# Diaminopimelate decarboxylase 2, chloroplastic (LYSA2), Arabidopsis thaliana

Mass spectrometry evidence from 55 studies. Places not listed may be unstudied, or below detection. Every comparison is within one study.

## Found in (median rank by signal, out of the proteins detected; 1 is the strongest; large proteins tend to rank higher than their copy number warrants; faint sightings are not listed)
cell suspension culture  rank 61 of 4800 (1 study)
rosette  rank 330 of 2500 (5 studies, 180 to 3800)
embryo  rank 320 of 1900 (1 study)
cultured cells  rank 570 of 3500 (3 studies, 250 to 1400)
leaf epidermis  rank 620 of 3700 (1 study)
leaf epidermis (Arabidopsis thaliana with Fusarium graminearum)  rank 630 of 3600 (1 study)
root  rank 900 of 6600 (5 studies, 450 to 3800)
whole plant  rank 890 of 4600 (5 studies, 310 to 4200)
seedling  rank 840 of 3800 (17 studies, middle half 640 to 1100)
shoot  rank 920 of 4400 (5 studies, 450 to 1500)
leaf  rank 790 of 2900 (10 studies, middle half 620 to 1100)
seedling (Arabidopsis thaliana with Actinacidiphila bryophytorum)  rank 1000 of 2400 (1 study)
seedling (Arabidopsis thaliana with Actinacidiphila cocklensis)  rank 1100 of 2400 (1 study)
seed  rank 2000 of 7800 (1 study)
mature pollen  rank 2300 of 3700 (1 study)

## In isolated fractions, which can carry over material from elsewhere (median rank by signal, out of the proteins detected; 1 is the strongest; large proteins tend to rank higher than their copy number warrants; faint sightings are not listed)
cell suspension culture, soluble fraction  rank 64 of 6000 (1 study)
hypocotyl, cytosol  rank 270 of 2900 (1 study)
cotyledon, soluble fraction  rank 240 of 1800 (1 study)
leaf, apoplastic fluid  rank 330 of 1300 (1 study)

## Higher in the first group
cold (5 °C, 7 days) at low light vs 20 °C at standard light, both with dexamethasone — leaves of hydroponically grown Arabidopsis thaliana plants carrying dexamethasone-inducible HvCKX2 (DEX:CKX) — 12x
48 h vs 26 h after imbibition — seeds of Arabidopsis thaliana Col-0 — 5.2x (n=3)
imbibed (48 h) vs after-ripened seeds, monosomal fraction — seeds of Arabidopsis thaliana accession Col-0 — 3.4x (n=3)

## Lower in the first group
Cvi-0 vs Col-0, imbibed seeds, monosomal fraction — seeds of Arabidopsis thaliana accession Cvi-0 vs seeds of Arabidopsis thaliana accession Col-0 — 1.9x (n=3)
nitrogen starvation vs control with nitrogen, in atg5 knockout — Arabidopsis thaliana plants — 1.5x (n=4)
nitrogen starvation vs control with nitrogen, in atg7 knockout — Arabidopsis thaliana plants — 1.7x (n=4)
nitrogen starvation vs control with nitrogen, in atg8 nine-gene mutant — Arabidopsis thaliana plants — 1.5x (n=4)